Arabidopsis thaliana RBCS-3B Ribulose bisphosphate carboxylase small subunit 3B, chloroplastic

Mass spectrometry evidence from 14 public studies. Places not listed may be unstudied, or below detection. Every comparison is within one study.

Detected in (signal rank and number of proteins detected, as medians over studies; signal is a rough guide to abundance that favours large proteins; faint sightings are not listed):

- leaf epidermis: rank 4 of 3700 (1 study)
- leaf epidermis (Arabidopsis thaliana with Fusarium graminearum): rank 4 of 3600 (1 study)
- shoot: rank 20 of 4100 (2 studies, 14 to 27)
- seed: rank 110 of 1400 (1 study)

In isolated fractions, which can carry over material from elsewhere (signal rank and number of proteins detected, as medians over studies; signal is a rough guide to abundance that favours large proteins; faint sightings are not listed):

- leaf, ammonium sulfate fraction: rank 10 of 1300 (1 study)
- leaf, membranes: rank 24 of 2600 (1 study)
- shoot, thylakoids: rank 110 of 2600 (1 study)
- leaf, Golgi apparatus: rank 61 of 730 (1 study)
- chloroplasts: rank 120 of 2000 (2 studies, 47 to 200)
- leaf, apoplastic fluid: rank 100 of 1300 (1 study)

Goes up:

- 48 h vs 26 h after imbibition — seeds of Arabidopsis thaliana Col-0 — 3.2-fold (n=3)
- 72 h vs 48 h after imbibition — seeds of Arabidopsis thaliana Col-0 — 4.4-fold (n=3)

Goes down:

- 150 mM NaCl for 2 days vs untreated, in Col-0 — seedlings of Arabidopsis thaliana Col-0 — 2-fold (n=3)
- proUBQ10::sfGFP-MfnG (OMY-producing) vs wild type — shoots of 14-day-old Arabidopsis thaliana seedlings grown on MS Gelzan plates — 1.8-fold (n=3)
- carbon starvation vs control with carbon, in atg5 knockout — Arabidopsis thaliana plants — 1.7-fold (n=4)
- nitrogen starvation vs control with nitrogen, in atg5 knockout — Arabidopsis thaliana plants — 10-fold (n=4)
- carbon starvation vs control with carbon, in atg7 knockout — Arabidopsis thaliana plants — 1.7-fold (n=4)
- nitrogen starvation vs control with nitrogen, in atg7 knockout — Arabidopsis thaliana plants — 20-fold (n=4); this study has 2 more such comparisons

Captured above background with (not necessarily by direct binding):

- Tic22-TurboID vs no TurboID, Col-0, high light — streptavidin pull-downs of biotinylated proteins from leaves of Arabidopsis thaliana plants — quantified only in Tic22-TID Col-0 HL (n=3)